**putative eukaryotic initiation factor-3, subunit 5 (TGGT1_228190) in Toxoplasma gondii**

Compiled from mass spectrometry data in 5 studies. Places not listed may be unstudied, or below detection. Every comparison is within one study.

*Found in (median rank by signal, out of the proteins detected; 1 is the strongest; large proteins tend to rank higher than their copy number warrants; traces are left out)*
tachyzoites — no. 380 of 4400 (3 studies, 360 to 440)
cultured cells — no. 380 of 2600 (1 study)

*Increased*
Toxoplasma gondii infection vs uninfected [cultured human cells]: quantified only in infected (n=6)